Homo sapiens GNGT1, Guanine nucleotide-binding protein G(T) subunit gamma-T1 [P63211]

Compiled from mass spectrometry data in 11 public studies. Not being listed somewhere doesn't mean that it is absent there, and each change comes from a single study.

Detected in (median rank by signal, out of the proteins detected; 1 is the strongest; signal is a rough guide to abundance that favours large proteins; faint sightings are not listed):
- neural retina  no. 35 of 810 (1 study)
- vitreous humor  no. 180 of 550 (2 studies, 140 to 210)
- retina  no. 870 of 4100 (2 studies, 570 to 1200)
- aqueous humor  no. 740 of 1300 (2 studies, 390 to 1100)
- iPSC-derived retinal pigment epithelium  no. 4000 of 7600 (1 study)
- tumor  no. 3700 of 6200 (1 study)

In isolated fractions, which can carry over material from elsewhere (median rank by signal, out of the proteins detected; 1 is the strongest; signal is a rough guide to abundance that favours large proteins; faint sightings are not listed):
- retina, RIPA buffer extract  no. 85 of 4600 (1 study)
- retina, lysis buffer extract  no. 150 of 4400 (1 study)

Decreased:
- human U251 glioblastoma cells under continuous temozolomide treatment; temozolomide for 6 days vs untreated: 1.6-fold (n=5)
- human U251 glioblastoma cells under continuous temozolomide treatment; temozolomide for 21 days vs untreated: 3.2-fold (n=5)